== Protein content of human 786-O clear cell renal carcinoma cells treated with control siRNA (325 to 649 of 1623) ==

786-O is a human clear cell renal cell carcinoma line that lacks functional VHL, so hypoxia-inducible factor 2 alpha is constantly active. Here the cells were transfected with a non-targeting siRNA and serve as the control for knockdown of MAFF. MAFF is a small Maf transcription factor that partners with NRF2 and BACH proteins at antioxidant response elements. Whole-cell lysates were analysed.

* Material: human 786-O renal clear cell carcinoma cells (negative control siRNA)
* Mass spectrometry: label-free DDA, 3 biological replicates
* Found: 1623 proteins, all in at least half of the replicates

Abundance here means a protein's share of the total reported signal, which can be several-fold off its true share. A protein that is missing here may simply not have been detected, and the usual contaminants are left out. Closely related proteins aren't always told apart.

Gene	Share (ppm)	Seen in
ALDH18A1	470	3/3
ATP5PO	470	3/3
PSMA1	470	3/3
TPD52L2	470	3/3
COPA	470	3/3
RTRAF	470	3/3
RPS24	470	3/3
CAPZB	470	3/3
RPL23	470	3/3
RANBP1	460	3/3
RPL30	460	3/3
GSTO1	450	3/3
A0A7I2YQP7	450	3/3
ST13	450	3/3
SUB1	450	3/3
RAB7A	450	3/3
NNMT	450	3/3
RBMXL1	450	3/3
F5H423	450	3/3
XPO1	450	3/3
EFTUD2	450	3/3
HNRNPR	440	3/3
RPL7A	440	3/3
HADHA	440	3/3
DHX15	440	3/3
CUTA	440	3/3
HSP90AA5P	430	3/3
PNP	430	3/3
ACAT1	430	3/3
RPS25	430	3/3
CBR1	430	3/3
RPS27A	420	3/3
CD44	420	3/3
ACADVL	420	3/3
PSMD13	420	3/3
PSMA8	420	3/3
GMPS	420	3/3
DDX3X	420	3/3
PFAS	420	3/3
RPS27L	410	3/3
RPS27	410	3/3
NPEPPS	410	3/3
BANF1	410	3/3
SDCBP	410	3/3
PSMD3	410	3/3
ATXN10	400	3/3
DNM2	400	3/3
PSMB1	400	2/3
PDCD6IP	400	3/3
ACAT2	400	3/3
MTPN	390	3/3
COPE	390	2/3
HDLBP	390	3/3
U2AF2	390	3/3
RPS19	390	3/3
MYOF	390	3/3
OAT	390	3/3
FABP5	390	3/3
EEF1A2	390	3/3
PA2G4	390	3/3
RBBP4	380	3/3
A0A7I2V2H3	380	3/3
UBA6	380	3/3
PSMA6	380	3/3
DARS1	380	3/3
RPS16	380	3/3
ETFA	380	3/3
SAR1A	380	3/3
SDHA	370	3/3
DDX21	370	3/3
ACTR3B	370	3/3
MYO1C	370	3/3
EEF1D	370	3/3
TRIM28	370	3/3
CPNE1	370	3/3
RPS20	370	3/3
TARDBP	360	3/3
RPL7	360	3/3
ST13P4	360	3/3
UBC	360	3/3
PYGB	360	3/3
RPS26	360	3/3
RPL21	360	3/3
CAVIN1	360	3/3
SLC25A5	360	3/3
NAP1L4	360	3/3
MCM7	360	3/3
SLC25A3	350	3/3
PSMC1	350	3/3
UBE2L3	350	3/3
BTF3	350	3/3
SF1	340	3/3
RDX	340	3/3
RPS13	340	3/3
GLO1	340	3/3
IARS1	340	3/3
EIF3C	340	3/3
RPS6	340	3/3
QARS1	340	3/3
DDX17	340	3/3
IDH1	330	3/3
ATP5F1C	330	3/3
PPA1	330	3/3
RSU1	330	3/3
HSPE1	320	3/3
PSMC6	320	3/3
SEPTIN7	320	3/3
PRMT1	320	3/3
EPRS1	320	3/3
ARPC4	320	3/3
ARPC4-TTLL3	320	3/3
HNRNPH3	320	3/3
LAMP2	320	3/3
HNRNPH1	310	3/3
PSMC5	310	3/3
UBE2N	310	3/3
UGDH	310	3/3
TNPO1	310	3/3
ERP29	310	3/3
ST13P5	310	3/3
LAP3	310	3/3
PRDX4	310	3/3
ALDH1B1	300	3/3
AK2	300	3/3
BZW1	300	3/3
PLOD2	290	3/3
PYGL	290	3/3
H7C0C1	290	3/3
ANXA7	290	3/3
HNRNPA3	290	3/3
KHSRP	290	3/3
PRPS1	290	3/3
PRDX2	290	3/3
SRSF7	290	3/3
HNRNPDL	290	3/3
TRAP1	290	3/3
SLC3A2	290	3/3
ANXA4	290	3/3
STOML2	290	3/3
PDCD5	290	3/3
SNRPD1	290	3/3
PSMD14	290	3/3
PSME3	290	3/3
RUVBL2	280	3/3
EPS8L2	280	3/3
RPL23A	280	3/3
GCN1	280	3/3
NIBAN2	280	3/3
RBMXL2	280	3/3
RPL27A	280	2/3
COTL1	280	3/3
ATP1A3	280	3/3
FUS	280	2/3
EIF3E	280	3/3
ATP5PD	280	2/3
ANP32A	280	3/3
YBX1	270	3/3
AARS1	270	3/3
PGLS	270	3/3
ELAVL1	270	3/3
ZYX	270	2/3
RPS9	270	3/3
ASPH	270	3/3
FN1	270	3/3
ALDOC	260	3/3
ACTB	260	2/3
UQCRC1	260	3/3
VPS35	260	3/3
JPT2	260	3/3
LARS1	260	3/3
LAMB1	260	3/3
RBM25	260	3/3
RAD23B	260	3/3
LAMC1	260	3/3
GOT1	260	3/3
CAPN1	260	3/3
RTCB	250	2/3
DPYSL2	250	3/3
FUBP1	250	2/3
ETF1	250	3/3
ANXA11	250	3/3
APEX1	250	3/3
RAB2A	250	3/3
PDHB	250	3/3
HMGCS1	250	3/3
CMPK1	250	3/3
ESYT1	250	3/3
IPO4	250	3/3
DPY30	250	3/3
ATP6V1B2	250	3/3
CAPZA2	250	3/3
H2AZ1	240	3/3
UGGT1	240	3/3
EHD1	240	3/3
DCTN2	240	3/3
GNAI2	240	3/3
SF3A3	240	3/3
ITGAV	240	3/3
STRAP	240	3/3
EIF3L	240	3/3
PPP2CB	240	3/3
KIF5B	240	3/3
CAD	240	3/3
GGH	240	3/3
CPNE3	240	3/3
USP14	240	2/3
RANBP6	240	3/3
FAU	240	3/3
RANGAP1	230	3/3
MACF1	230	3/3
SLC2A1	230	3/3
UQCRC2	230	3/3
GLUD2	230	3/3
MYO1B	230	3/3
NSFL1C	230	3/3
SUPT16H	230	3/3
SF3B1	230	3/3
USP5	230	3/3
NOMO3	230	3/3
MARS1	230	3/3
HNRNPL	230	3/3
SNRNP200	230	3/3
UCHL1	230	2/3
UROD	230	3/3
NASP	230	3/3
MYH10	230	3/3
RHOA	230	3/3
ATP5MF	230	3/3
TPR	230	3/3
PSMB2	230	3/3
RPL6	220	3/3
TMED10	220	3/3
RPL5	220	3/3
YARS1	220	3/3
TPM1	220	3/3
GFPT1	220	3/3
EIF2S3	220	3/3
PON2	220	3/3
ADSS2	210	3/3
NUDT21	210	3/3
NME1	210	2/3
NQO1	210	3/3
MYDGF	210	3/3
TNPO3	210	3/3
AHSA1	210	3/3
PSMA3	210	3/3
PFN2	210	2/3
SLC25A13	210	3/3
H0YGG7	210	2/3
ANPEP	210	3/3
GTF2I	210	3/3
PAPSS2	210	3/3
EIF3M	210	3/3
ATP1A2	210	3/3
CDK1	210	3/3
EIF4A3	210	2/3
TOP2A	210	3/3
RPL3	200	3/3
LONP1	200	3/3
ALYREF	200	2/3
MTAP	200	3/3
ECPAS	200	3/3
HNRNPUL1	200	3/3
SEC31A	200	3/3
TRIP13	200	3/3
FARSB	200	3/3
RPL18	200	3/3
BSG	200	3/3
PRPF8	200	3/3
M0QYT0	190	3/3
ARHGAP1	190	2/3
CYRIB	190	3/3
IDH2	190	3/3
PLOD3	190	3/3
EGFR	190	3/3
HNRNPF	190	3/3
SHMT2	190	3/3
HSD17B4	190	3/3
RPS14	190	3/3
TUBA1C	190	3/3
PLOD1	190	3/3
CA2	190	3/3
A0A0U1RQV5	190	3/3
FXR1	190	3/3
EIF4G2	190	3/3
PSMD5	190	3/3
ANP32B	190	3/3
PTGES3	190	3/3
DDX6	190	3/3
SNU13	180	2/3
K7EKS7	180	3/3
SEC23A	180	3/3
EHD4	180	3/3
MCM3	180	3/3
ARPC2	180	2/3
UBA2	180	3/3
DNM3	180	3/3
DLD	180	3/3
PSMB6	180	2/3
UGP2	180	3/3
MAT2A	180	3/3
FKBP10	180	3/3
MCM5	180	3/3
RPL15	180	3/3
GSTM3	180	3/3
ADH5	180	3/3
SSB	180	3/3
EFHD2	170	2/3
ACTR1A	170	2/3
IMMT	170	3/3
SRP9	170	3/3
LMNB2	170	3/3
ALDH1A1	170	3/3
USP10	170	3/3
AP2B1	170	3/3
DUT	170	3/3
SEPTIN9	170	3/3
RNPEP	170	3/3
DYNLRB1	170	3/3
MCM6	170	3/3
B4DEV8	170	2/3
NUP155	170	3/3
NANS	170	3/3
YBX3	170	3/3
DBNL	170	2/3